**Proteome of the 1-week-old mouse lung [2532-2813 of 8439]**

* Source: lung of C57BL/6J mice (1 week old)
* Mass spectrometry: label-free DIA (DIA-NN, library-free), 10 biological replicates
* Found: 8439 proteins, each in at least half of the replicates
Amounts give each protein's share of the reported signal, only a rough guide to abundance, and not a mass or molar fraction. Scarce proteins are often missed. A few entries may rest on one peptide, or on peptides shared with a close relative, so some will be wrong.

{"rank": 2532, "symbol": "Rhob", "share (ppm)": 39, "seen_in": "10/10"}
{"rank": 2533, "symbol": "Plxdc2", "share (ppm)": 39, "seen_in": "10/10"}
{"rank": 2534, "symbol": "Ebp", "share (ppm)": 39, "seen_in": "10/10"}
{"rank": 2535, "symbol": "Cul1", "share (ppm)": 39, "seen_in": "10/10"}
{"rank": 2536, "symbol": "Pdhx", "share (ppm)": 39, "seen_in": "10/10"}
{"rank": 2537, "symbol": "Rabgap1", "share (ppm)": 39, "seen_in": "10/10"}
{"rank": 2538, "symbol": "Rela", "share (ppm)": 39, "seen_in": "10/10"}
{"rank": 2539, "symbol": "Map2k4", "share (ppm)": 39, "seen_in": "10/10"}
{"rank": 2540, "symbol": "Gnpda1", "share (ppm)": 39, "seen_in": "10/10"}
{"rank": 2541, "symbol": "Epdr1", "share (ppm)": 39, "seen_in": "10/10"}
{"rank": 2542, "symbol": "Arhgef6", "share (ppm)": 39, "seen_in": "10/10"}
{"rank": 2543, "symbol": "Ncbp1", "share (ppm)": 39, "seen_in": "10/10"}
{"rank": 2544, "symbol": "Ccdc25", "share (ppm)": 39, "seen_in": "10/10"}
{"rank": 2545, "symbol": "Krt1", "share (ppm)": 39, "seen_in": "10/10"}
{"rank": 2546, "symbol": "Mtrex", "share (ppm)": 39, "seen_in": "10/10"}
{"rank": 2547, "symbol": "Snx4", "share (ppm)": 39, "seen_in": "10/10"}
{"rank": 2548, "symbol": "Ppp1r2", "share (ppm)": 39, "seen_in": "10/10"}
{"rank": 2549, "symbol": "Ddx39a", "share (ppm)": 39, "seen_in": "10/10"}
{"rank": 2550, "symbol": "Adss1", "share (ppm)": 39, "seen_in": "10/10"}
{"rank": 2551, "symbol": "Ikbip", "share (ppm)": 39, "seen_in": "10/10"}
{"rank": 2552, "symbol": "Lyz1", "share (ppm)": 39, "seen_in": "10/10"}
{"rank": 2553, "symbol": "Wfdc2", "share (ppm)": 39, "seen_in": "10/10"}
{"rank": 2554, "symbol": "Eppk1", "share (ppm)": 39, "seen_in": "10/10"}
{"rank": 2555, "symbol": "Tuba1c", "share (ppm)": 39, "seen_in": "10/10"}
{"rank": 2556, "symbol": "Stard10", "share (ppm)": 39, "seen_in": "10/10"}
{"rank": 2557, "symbol": "Htt", "share (ppm)": 38, "seen_in": "10/10"}
{"rank": 2558, "symbol": "Mapkapk5", "share (ppm)": 38, "seen_in": "10/10"}
{"rank": 2559, "symbol": "Trip12", "share (ppm)": 38, "seen_in": "10/10"}
{"rank": 2560, "symbol": "Plcg1", "share (ppm)": 38, "seen_in": "10/10"}
{"rank": 2561, "symbol": "Cept1", "share (ppm)": 38, "seen_in": "10/10"}
{"rank": 2562, "symbol": "Cdc16", "share (ppm)": 38, "seen_in": "10/10"}
{"rank": 2563, "symbol": "Frk", "share (ppm)": 38, "seen_in": "10/10"}
{"rank": 2564, "symbol": "Cstf1", "share (ppm)": 38, "seen_in": "10/10"}
{"rank": 2565, "symbol": "Gsdmd", "share (ppm)": 38, "seen_in": "10/10"}
{"rank": 2566, "symbol": "Emc2", "share (ppm)": 38, "seen_in": "10/10"}
{"rank": 2567, "symbol": "Gbp9", "share (ppm)": 38, "seen_in": "10/10"}
{"rank": 2568, "symbol": "Rai14", "share (ppm)": 38, "seen_in": "10/10"}
{"rank": 2569, "symbol": "Ssr3", "share (ppm)": 38, "seen_in": "10/10"}
{"rank": 2570, "symbol": "Pag1", "share (ppm)": 38, "seen_in": "10/10"}
{"rank": 2571, "symbol": "Gulp1", "share (ppm)": 38, "seen_in": "10/10"}
{"rank": 2572, "symbol": "Pip4k2c", "share (ppm)": 38, "seen_in": "10/10"}
{"rank": 2573, "symbol": "Col4a4", "share (ppm)": 38, "seen_in": "10/10"}
{"rank": 2574, "symbol": "Atad3a", "share (ppm)": 38, "seen_in": "10/10"}
{"rank": 2575, "symbol": "Idi1", "share (ppm)": 38, "seen_in": "10/10"}
{"rank": 2576, "symbol": "Bnip1", "share (ppm)": 38, "seen_in": "10/10"}
{"rank": 2577, "symbol": "Aqr", "share (ppm)": 38, "seen_in": "10/10"}
{"rank": 2578, "symbol": "Cers2", "share (ppm)": 38, "seen_in": "10/10"}
{"rank": 2579, "symbol": "Gaa", "share (ppm)": 38, "seen_in": "10/10"}
{"rank": 2580, "symbol": "Pals2", "share (ppm)": 38, "seen_in": "10/10"}
{"rank": 2581, "symbol": "Gbp5", "share (ppm)": 38, "seen_in": "5/10"}
{"rank": 2582, "symbol": "Nr3c1", "share (ppm)": 38, "seen_in": "10/10"}
{"rank": 2583, "symbol": "Mtx1", "share (ppm)": 38, "seen_in": "10/10"}
{"rank": 2584, "symbol": "Hspbp1", "share (ppm)": 38, "seen_in": "10/10"}
{"rank": 2585, "symbol": "Ly6c1", "share (ppm)": 38, "seen_in": "10/10"}
{"rank": 2586, "symbol": "Pus7", "share (ppm)": 38, "seen_in": "10/10"}
{"rank": 2587, "symbol": "Stx6", "share (ppm)": 38, "seen_in": "10/10"}
{"rank": 2588, "symbol": "Pon1", "share (ppm)": 38, "seen_in": "10/10"}
{"rank": 2589, "symbol": "Dpysl4", "share (ppm)": 38, "seen_in": "7/10"}
{"rank": 2590, "symbol": "Edf1", "share (ppm)": 38, "seen_in": "10/10"}
{"rank": 2591, "symbol": "Afap1l1", "share (ppm)": 38, "seen_in": "10/10"}
{"rank": 2592, "symbol": "Papss1", "share (ppm)": 38, "seen_in": "10/10"}
{"rank": 2593, "symbol": "Smtnl2", "share (ppm)": 37, "seen_in": "10/10"}
{"rank": 2594, "symbol": "Pnkp", "share (ppm)": 37, "seen_in": "10/10"}
{"rank": 2595, "symbol": "Stat6", "share (ppm)": 37, "seen_in": "10/10"}
{"rank": 2596, "symbol": "Mccc2", "share (ppm)": 37, "seen_in": "10/10"}
{"rank": 2597, "symbol": "Skt", "share (ppm)": 37, "seen_in": "10/10"}
{"rank": 2598, "symbol": "Wnk1", "share (ppm)": 37, "seen_in": "10/10"}
{"rank": 2599, "symbol": "Pde12", "share (ppm)": 37, "seen_in": "10/10"}
{"rank": 2600, "symbol": "Ptprf", "share (ppm)": 37, "seen_in": "10/10"}
{"rank": 2601, "symbol": "Efemp2", "share (ppm)": 37, "seen_in": "10/10"}
{"rank": 2602, "symbol": "Inpp5a", "share (ppm)": 37, "seen_in": "10/10"}
{"rank": 2603, "symbol": "Sf3b4", "share (ppm)": 37, "seen_in": "10/10"}
{"rank": 2604, "symbol": "Mxra8", "share (ppm)": 37, "seen_in": "10/10"}
{"rank": 2605, "symbol": "Eogt", "share (ppm)": 37, "seen_in": "10/10"}
{"rank": 2606, "symbol": "Cd200", "share (ppm)": 37, "seen_in": "10/10"}
{"rank": 2607, "symbol": "Ppp4c", "share (ppm)": 37, "seen_in": "10/10"}
{"rank": 2608, "symbol": "Letm1", "share (ppm)": 37, "seen_in": "10/10"}
{"rank": 2609, "symbol": "Gmpr2", "share (ppm)": 37, "seen_in": "10/10"}
{"rank": 2610, "symbol": "Trnt1", "share (ppm)": 37, "seen_in": "10/10"}
{"rank": 2611, "symbol": "Rragc", "share (ppm)": 37, "seen_in": "10/10"}
{"rank": 2612, "symbol": "Tomm40", "share (ppm)": 37, "seen_in": "10/10"}
{"rank": 2613, "symbol": "Aldh16a1", "share (ppm)": 37, "seen_in": "10/10"}
{"rank": 2614, "symbol": "Lclat1", "share (ppm)": 37, "seen_in": "10/10"}
{"rank": 2615, "symbol": "Or10a4", "share (ppm)": 37, "seen_in": "8/10"}
{"rank": 2616, "symbol": "Nr2f2", "share (ppm)": 37, "seen_in": "10/10"}
{"rank": 2617, "symbol": "Rdh14", "share (ppm)": 37, "seen_in": "10/10"}
{"rank": 2618, "symbol": "Mme", "share (ppm)": 37, "seen_in": "10/10"}
{"rank": 2619, "symbol": "Prkci", "share (ppm)": 37, "seen_in": "10/10"}
{"rank": 2620, "symbol": "Snx18", "share (ppm)": 37, "seen_in": "10/10"}
{"rank": 2621, "symbol": "Sec14l2", "share (ppm)": 37, "seen_in": "10/10"}
{"rank": 2622, "symbol": "Prxl2a", "share (ppm)": 37, "seen_in": "10/10"}
{"rank": 2623, "symbol": "Bola2", "share (ppm)": 37, "seen_in": "10/10"}
{"rank": 2624, "symbol": "Rhod", "share (ppm)": 37, "seen_in": "10/10"}
{"rank": 2625, "symbol": "Filip1l", "share (ppm)": 37, "seen_in": "10/10"}
{"rank": 2626, "symbol": "Rbms2", "share (ppm)": 37, "seen_in": "10/10"}
{"rank": 2627, "symbol": "Rpa3", "share (ppm)": 37, "seen_in": "10/10"}
{"rank": 2628, "symbol": "Elovl5", "share (ppm)": 37, "seen_in": "10/10"}
{"rank": 2629, "symbol": "Spon1", "share (ppm)": 37, "seen_in": "10/10"}
{"rank": 2630, "symbol": "Psmg2", "share (ppm)": 37, "seen_in": "10/10"}
{"rank": 2631, "symbol": "Cdk2ap1", "share (ppm)": 37, "seen_in": "10/10"}
{"rank": 2632, "symbol": "Spock2", "share (ppm)": 37, "seen_in": "10/10"}
{"rank": 2633, "symbol": "Cobll1", "share (ppm)": 37, "seen_in": "10/10"}
{"rank": 2634, "symbol": "Pcbd2", "share (ppm)": 37, "seen_in": "10/10"}
{"rank": 2635, "symbol": "Cfap65", "share (ppm)": 37, "seen_in": "10/10"}
{"rank": 2636, "symbol": "Trappc5", "share (ppm)": 37, "seen_in": "10/10"}
{"rank": 2637, "symbol": "Rab34", "share (ppm)": 37, "seen_in": "10/10"}
{"rank": 2638, "symbol": "Trappc6b", "share (ppm)": 37, "seen_in": "10/10"}
{"rank": 2639, "symbol": "Itgb5", "share (ppm)": 37, "seen_in": "10/10"}
{"rank": 2640, "symbol": "Nfkb1", "share (ppm)": 37, "seen_in": "10/10"}
{"rank": 2641, "symbol": "Hsd17b8", "share (ppm)": 37, "seen_in": "10/10"}
{"rank": 2642, "symbol": "Acox1", "share (ppm)": 37, "seen_in": "10/10"}
{"rank": 2643, "symbol": "Naa10", "share (ppm)": 36, "seen_in": "10/10"}
{"rank": 2644, "symbol": "Plod1", "share (ppm)": 36, "seen_in": "10/10"}
{"rank": 2645, "symbol": "Spta1", "share (ppm)": 36, "seen_in": "10/10"}
{"rank": 2646, "symbol": "Tollip", "share (ppm)": 36, "seen_in": "10/10"}
{"rank": 2647, "symbol": "Cd151", "share (ppm)": 36, "seen_in": "10/10"}
{"rank": 2648, "symbol": "Sts", "share (ppm)": 36, "seen_in": "10/10"}
{"rank": 2649, "symbol": "Cyp2s1", "share (ppm)": 36, "seen_in": "10/10"}
{"rank": 2650, "symbol": "Oplah", "share (ppm)": 36, "seen_in": "10/10"}
{"rank": 2651, "symbol": "Ablim3", "share (ppm)": 36, "seen_in": "10/10"}
{"rank": 2652, "symbol": "Pacs1", "share (ppm)": 36, "seen_in": "10/10"}
{"rank": 2653, "symbol": "mt-Co3", "share (ppm)": 36, "seen_in": "10/10"}
{"rank": 2654, "symbol": "Pmpcb", "share (ppm)": 36, "seen_in": "10/10"}
{"rank": 2655, "symbol": "Ly6e", "share (ppm)": 36, "seen_in": "10/10"}
{"rank": 2656, "symbol": "Mcu", "share (ppm)": 36, "seen_in": "10/10"}
{"rank": 2657, "symbol": "Gtf2a1", "share (ppm)": 36, "seen_in": "10/10"}
{"rank": 2658, "symbol": "Bace2", "share (ppm)": 36, "seen_in": "8/10"}
{"rank": 2659, "symbol": "Rpia", "share (ppm)": 36, "seen_in": "10/10"}
{"rank": 2660, "symbol": "Polr2c", "share (ppm)": 36, "seen_in": "10/10"}
{"rank": 2661, "symbol": "Map1lc3b", "share (ppm)": 36, "seen_in": "10/10"}
{"rank": 2662, "symbol": "Usp39", "share (ppm)": 36, "seen_in": "10/10"}
{"rank": 2663, "symbol": "Tmed5", "share (ppm)": 36, "seen_in": "10/10"}
{"rank": 2664, "symbol": "Clip1", "share (ppm)": 36, "seen_in": "10/10"}
{"rank": 2665, "symbol": "Atp2b4", "share (ppm)": 36, "seen_in": "10/10"}
{"rank": 2666, "symbol": "Gys1", "share (ppm)": 36, "seen_in": "10/10"}
{"rank": 2667, "symbol": "Man2a1", "share (ppm)": 36, "seen_in": "10/10"}
{"rank": 2668, "symbol": "Ppp2r5a", "share (ppm)": 36, "seen_in": "10/10"}
{"rank": 2669, "symbol": "Polr2f", "share (ppm)": 36, "seen_in": "8/10"}
{"rank": 2670, "symbol": "Dis3l", "share (ppm)": 36, "seen_in": "10/10"}
{"rank": 2671, "symbol": "Cfh", "share (ppm)": 36, "seen_in": "10/10"}
{"rank": 2672, "symbol": "Cert1", "share (ppm)": 36, "seen_in": "10/10"}
{"rank": 2673, "symbol": "Fkbp5", "share (ppm)": 36, "seen_in": "10/10"}
{"rank": 2674, "symbol": "Enoph1", "share (ppm)": 36, "seen_in": "10/10"}
{"rank": 2675, "symbol": "Itpr1", "share (ppm)": 36, "seen_in": "10/10"}
{"rank": 2676, "symbol": "Pccb", "share (ppm)": 36, "seen_in": "10/10"}
{"rank": 2677, "symbol": "Fcho2", "share (ppm)": 36, "seen_in": "10/10"}
{"rank": 2678, "symbol": "Tomm34", "share (ppm)": 36, "seen_in": "10/10"}
{"rank": 2679, "symbol": "Bend7", "share (ppm)": 36, "seen_in": "9/10"}
{"rank": 2680, "symbol": "Rbm22", "share (ppm)": 36, "seen_in": "10/10"}
{"rank": 2681, "symbol": "Dynlt3", "share (ppm)": 36, "seen_in": "10/10"}
{"rank": 2682, "symbol": "Ctps2", "share (ppm)": 36, "seen_in": "10/10"}
{"rank": 2683, "symbol": "Atad1", "share (ppm)": 36, "seen_in": "10/10"}
{"rank": 2684, "symbol": "Jpt2", "share (ppm)": 36, "seen_in": "10/10"}
{"rank": 2685, "symbol": "Ehd3", "share (ppm)": 36, "seen_in": "10/10"}
{"rank": 2686, "symbol": "Atp6v1f", "share (ppm)": 36, "seen_in": "10/10"}
{"rank": 2687, "symbol": "Acbd3", "share (ppm)": 36, "seen_in": "10/10"}
{"rank": 2688, "symbol": "Septin5", "share (ppm)": 36, "seen_in": "10/10"}
{"rank": 2689, "symbol": "Tom1", "share (ppm)": 36, "seen_in": "10/10"}
{"rank": 2690, "symbol": "Gltp", "share (ppm)": 36, "seen_in": "10/10"}
{"rank": 2691, "symbol": "Htatsf1", "share (ppm)": 36, "seen_in": "10/10"}
{"rank": 2692, "symbol": "Msi2", "share (ppm)": 36, "seen_in": "10/10"}
{"rank": 2693, "symbol": "Tmtc3", "share (ppm)": 36, "seen_in": "10/10"}
{"rank": 2694, "symbol": "Dbt", "share (ppm)": 36, "seen_in": "10/10"}
{"rank": 2695, "symbol": "Pdcd4", "share (ppm)": 36, "seen_in": "10/10"}
{"rank": 2696, "symbol": "Anapc4", "share (ppm)": 36, "seen_in": "10/10"}
{"rank": 2697, "symbol": "Mcrip1", "share (ppm)": 36, "seen_in": "10/10"}
{"rank": 2698, "symbol": "Cherp", "share (ppm)": 36, "seen_in": "10/10"}
{"rank": 2699, "symbol": "Mccc1", "share (ppm)": 36, "seen_in": "10/10"}
{"rank": 2700, "symbol": "Hagh", "share (ppm)": 36, "seen_in": "10/10"}
{"rank": 2701, "symbol": "Gstt2", "share (ppm)": 36, "seen_in": "10/10"}
{"rank": 2702, "symbol": "Derl1", "share (ppm)": 35, "seen_in": "10/10"}
{"rank": 2703, "symbol": "Ppp6r1", "share (ppm)": 35, "seen_in": "10/10"}
{"rank": 2704, "symbol": "Abca3", "share (ppm)": 35, "seen_in": "10/10"}
{"rank": 2705, "symbol": "Cttnbp2nl", "share (ppm)": 35, "seen_in": "10/10"}
{"rank": 2706, "symbol": "Bud31", "share (ppm)": 35, "seen_in": "10/10"}
{"rank": 2707, "symbol": "Vps36", "share (ppm)": 35, "seen_in": "10/10"}
{"rank": 2708, "symbol": "Camk2g", "share (ppm)": 35, "seen_in": "10/10"}
{"rank": 2709, "symbol": "Myo15a", "share (ppm)": 35, "seen_in": "10/10"}
{"rank": 2710, "symbol": "Gamt", "share (ppm)": 35, "seen_in": "10/10"}
{"rank": 2711, "symbol": "Naaladl1", "share (ppm)": 35, "seen_in": "9/10"}
{"rank": 2712, "symbol": "Elovl1", "share (ppm)": 35, "seen_in": "10/10"}
{"rank": 2713, "symbol": "Chmp5", "share (ppm)": 35, "seen_in": "10/10"}
{"rank": 2714, "symbol": "Hcls1", "share (ppm)": 35, "seen_in": "10/10"}
{"rank": 2715, "symbol": "Xpo5", "share (ppm)": 35, "seen_in": "10/10"}
{"rank": 2716, "symbol": "Thoc1", "share (ppm)": 35, "seen_in": "10/10"}
{"rank": 2717, "symbol": "Pon2", "share (ppm)": 35, "seen_in": "10/10"}
{"rank": 2718, "symbol": "Acsl4", "share (ppm)": 35, "seen_in": "10/10"}
{"rank": 2719, "symbol": "Lamtor1", "share (ppm)": 35, "seen_in": "10/10"}
{"rank": 2720, "symbol": "Prpf4", "share (ppm)": 35, "seen_in": "10/10"}
{"rank": 2721, "symbol": "Arfgap1", "share (ppm)": 35, "seen_in": "10/10"}
{"rank": 2722, "symbol": "Actr10", "share (ppm)": 35, "seen_in": "10/10"}
{"rank": 2723, "symbol": "Ptgis", "share (ppm)": 35, "seen_in": "10/10"}
{"rank": 2724, "symbol": "Naa50", "share (ppm)": 35, "seen_in": "10/10"}
{"rank": 2725, "symbol": "Sart1", "share (ppm)": 35, "seen_in": "10/10"}
{"rank": 2726, "symbol": "Abcb6", "share (ppm)": 35, "seen_in": "10/10"}
{"rank": 2727, "symbol": "Epx", "share (ppm)": 35, "seen_in": "10/10"}
{"rank": 2728, "symbol": "Ogt", "share (ppm)": 35, "seen_in": "10/10"}
{"rank": 2729, "symbol": "Lcmt1", "share (ppm)": 35, "seen_in": "10/10"}
{"rank": 2730, "symbol": "Ifi35", "share (ppm)": 35, "seen_in": "10/10"}
{"rank": 2731, "symbol": "Exoc8", "share (ppm)": 35, "seen_in": "10/10"}
{"rank": 2732, "symbol": "Nudcd1", "share (ppm)": 35, "seen_in": "10/10"}
{"rank": 2733, "symbol": "Csnk2a2", "share (ppm)": 35, "seen_in": "10/10"}
{"rank": 2734, "symbol": "Rock1", "share (ppm)": 35, "seen_in": "10/10"}
{"rank": 2735, "symbol": "Ensa", "share (ppm)": 35, "seen_in": "10/10"}
{"rank": 2736, "symbol": "Cdk4", "share (ppm)": 35, "seen_in": "10/10"}
{"rank": 2737, "symbol": "Parpbp", "share (ppm)": 35, "seen_in": "10/10"}
{"rank": 2738, "symbol": "Cryz", "share (ppm)": 35, "seen_in": "10/10"}
{"rank": 2739, "symbol": "Oga", "share (ppm)": 35, "seen_in": "10/10"}
{"rank": 2740, "symbol": "Anpep", "share (ppm)": 35, "seen_in": "10/10"}
{"rank": 2741, "symbol": "Chmp2b", "share (ppm)": 35, "seen_in": "10/10"}
{"rank": 2742, "symbol": "Ppa2", "share (ppm)": 35, "seen_in": "10/10"}
{"rank": 2743, "symbol": "Mtnd4", "share (ppm)": 35, "seen_in": "10/10"}
{"rank": 2744, "symbol": "Abhd16a", "share (ppm)": 35, "seen_in": "10/10"}
{"rank": 2745, "symbol": "Ero1a", "share (ppm)": 35, "seen_in": "10/10"}
{"rank": 2746, "symbol": "Cystm1", "share (ppm)": 35, "seen_in": "10/10"}
{"rank": 2747, "symbol": "Hsph1", "share (ppm)": 35, "seen_in": "10/10"}
{"rank": 2748, "symbol": "Rab27b", "share (ppm)": 35, "seen_in": "10/10"}
{"rank": 2749, "symbol": "Rab9a", "share (ppm)": 35, "seen_in": "10/10"}
{"rank": 2750, "symbol": "Cct6b", "share (ppm)": 35, "seen_in": "10/10"}
{"rank": 2751, "symbol": "Mgst3", "share (ppm)": 35, "seen_in": "10/10"}
{"rank": 2752, "symbol": "Nhlrc3", "share (ppm)": 35, "seen_in": "10/10"}
{"rank": 2753, "symbol": "L3hypdh", "share (ppm)": 34, "seen_in": "10/10"}
{"rank": 2754, "symbol": "Hexa", "share (ppm)": 34, "seen_in": "10/10"}
{"rank": 2755, "symbol": "Exoc2", "share (ppm)": 34, "seen_in": "10/10"}
{"rank": 2756, "symbol": "Aldh18a1", "share (ppm)": 34, "seen_in": "10/10"}
{"rank": 2757, "symbol": "Nkx2-1", "share (ppm)": 34, "seen_in": "10/10"}
{"rank": 2758, "symbol": "Rbp4", "share (ppm)": 34, "seen_in": "10/10"}
{"rank": 2759, "symbol": "Cyba", "share (ppm)": 34, "seen_in": "10/10"}
{"rank": 2760, "symbol": "Thyn1", "share (ppm)": 34, "seen_in": "10/10"}
{"rank": 2761, "symbol": "Tppp", "share (ppm)": 34, "seen_in": "10/10"}
{"rank": 2762, "symbol": "Ipo4", "share (ppm)": 34, "seen_in": "10/10"}
{"rank": 2763, "symbol": "Map2k2", "share (ppm)": 34, "seen_in": "10/10"}
{"rank": 2764, "symbol": "Q8C3W1", "share (ppm)": 34, "seen_in": "10/10"}
{"rank": 2765, "symbol": "Spcs1", "share (ppm)": 34, "seen_in": "10/10"}
{"rank": 2766, "symbol": "Ppp4r1", "share (ppm)": 34, "seen_in": "10/10"}
{"rank": 2767, "symbol": "Pds5a", "share (ppm)": 34, "seen_in": "10/10"}
{"rank": 2768, "symbol": "Ppp1r18", "share (ppm)": 34, "seen_in": "10/10"}
{"rank": 2769, "symbol": "Cars1", "share (ppm)": 34, "seen_in": "10/10"}
{"rank": 2770, "symbol": "Ufl1", "share (ppm)": 34, "seen_in": "10/10"}
{"rank": 2771, "symbol": "Osbpl11", "share (ppm)": 34, "seen_in": "10/10"}
{"rank": 2772, "symbol": "Adar", "share (ppm)": 34, "seen_in": "10/10"}
{"rank": 2773, "symbol": "Usp15", "share (ppm)": 34, "seen_in": "10/10"}
{"rank": 2774, "symbol": "L1cam", "share (ppm)": 34, "seen_in": "7/10"}
{"rank": 2775, "symbol": "Trip10", "share (ppm)": 34, "seen_in": "10/10"}
{"rank": 2776, "symbol": "Sec63", "share (ppm)": 34, "seen_in": "10/10"}
{"rank": 2777, "symbol": "Me2", "share (ppm)": 34, "seen_in": "10/10"}
{"rank": 2778, "symbol": "Prpf38a", "share (ppm)": 34, "seen_in": "10/10"}
{"rank": 2779, "symbol": "Cnpy3", "share (ppm)": 34, "seen_in": "10/10"}
{"rank": 2780, "symbol": "Ptp4a1", "share (ppm)": 34, "seen_in": "10/10"}
{"rank": 2781, "symbol": "Npc1", "share (ppm)": 34, "seen_in": "10/10"}
{"rank": 2782, "symbol": "Pitrm1", "share (ppm)": 34, "seen_in": "10/10"}
{"rank": 2783, "symbol": "Tsr2", "share (ppm)": 34, "seen_in": "10/10"}
{"rank": 2784, "symbol": "Lrrc8b", "share (ppm)": 34, "seen_in": "9/10"}
{"rank": 2785, "symbol": "Swi5", "share (ppm)": 34, "seen_in": "10/10"}
{"rank": 2786, "symbol": "Cryab", "share (ppm)": 34, "seen_in": "10/10"}
{"rank": 2787, "symbol": "Cul2", "share (ppm)": 34, "seen_in": "10/10"}
{"rank": 2788, "symbol": "Ecpas", "share (ppm)": 34, "seen_in": "10/10"}
{"rank": 2789, "symbol": "Pck1", "share (ppm)": 34, "seen_in": "8/10"}
{"rank": 2790, "symbol": "Brd4", "share (ppm)": 34, "seen_in": "10/10"}
{"rank": 2791, "symbol": "Wdr82", "share (ppm)": 34, "seen_in": "10/10"}
{"rank": 2792, "symbol": "Cisd2", "share (ppm)": 34, "seen_in": "10/10"}
{"rank": 2793, "symbol": "Tmem258", "share (ppm)": 34, "seen_in": "10/10"}
{"rank": 2794, "symbol": "Ank2", "share (ppm)": 34, "seen_in": "10/10"}
{"rank": 2795, "symbol": "Taok3", "share (ppm)": 34, "seen_in": "10/10"}
{"rank": 2796, "symbol": "Echdc2", "share (ppm)": 34, "seen_in": "10/10"}
{"rank": 2797, "symbol": "Dpf2", "share (ppm)": 34, "seen_in": "10/10"}
{"rank": 2798, "symbol": "Kdsr", "share (ppm)": 34, "seen_in": "10/10"}
{"rank": 2799, "symbol": "Prkaca", "share (ppm)": 34, "seen_in": "10/10"}
{"rank": 2800, "symbol": "Gbf1", "share (ppm)": 34, "seen_in": "10/10"}
{"rank": 2801, "symbol": "Wipf1", "share (ppm)": 34, "seen_in": "10/10"}
{"rank": 2802, "symbol": "Vps4a", "share (ppm)": 34, "seen_in": "10/10"}
{"rank": 2803, "symbol": "Sis", "share (ppm)": 34, "seen_in": "5/10"}
{"rank": 2804, "symbol": "Sirt2", "share (ppm)": 34, "seen_in": "10/10"}
{"rank": 2805, "symbol": "Bpnt2", "share (ppm)": 34, "seen_in": "10/10"}
{"rank": 2806, "symbol": "Magea6", "share (ppm)": 34, "seen_in": "10/10"}
{"rank": 2807, "symbol": "Gtse1", "share (ppm)": 34, "seen_in": "7/10"}
{"rank": 2808, "symbol": "Lamp3", "share (ppm)": 34, "seen_in": "10/10"}
{"rank": 2809, "symbol": "Pkn2", "share (ppm)": 34, "seen_in": "10/10"}
{"rank": 2810, "symbol": "Prkca", "share (ppm)": 34, "seen_in": "10/10"}
{"rank": 2811, "symbol": "Nipbl", "share (ppm)": 33, "seen_in": "10/10"}
{"rank": 2812, "symbol": "Sf3b5", "share (ppm)": 33, "seen_in": "10/10"}
{"rank": 2813, "symbol": "Hs1bp3", "share (ppm)": 33, "seen_in": "10/10"}